== Saccharomyces cerevisiae 5'-AMP-activated protein kinase subunit gamma (SNF4) [P12904] ==

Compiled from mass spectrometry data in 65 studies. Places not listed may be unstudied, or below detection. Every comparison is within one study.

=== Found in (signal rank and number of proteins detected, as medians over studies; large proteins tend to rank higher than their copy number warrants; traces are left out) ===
cultured cells  no. 1000 of 3300 (63 studies, middle half 900 to 1300)
meiotic cells  no. 960 of 2600 (1 study)
colonies  no. 1200 of 2500 (1 study)

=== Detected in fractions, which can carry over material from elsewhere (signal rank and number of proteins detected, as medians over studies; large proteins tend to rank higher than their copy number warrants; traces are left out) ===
cultured cells, cytosol  no. 520 of 2600 (1 study)
cultured cells, 12,000 g pellet  no. 1100 of 3600 (1 study)

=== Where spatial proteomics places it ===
cytosol  yeast cells

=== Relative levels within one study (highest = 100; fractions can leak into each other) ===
fractions of cultured cells: cytosol 100, 1,000 g pellet 47, 12,000 g pellet 42, 3,000 g pellet 40, down to 78,000 g pellet 33

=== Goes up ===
clarified lysate of Saccharomyces cerevisiae BY4742 cells from log-phase culture; desiccated and rehydrated soluble fraction vs total lysate: 1.6x (n=3)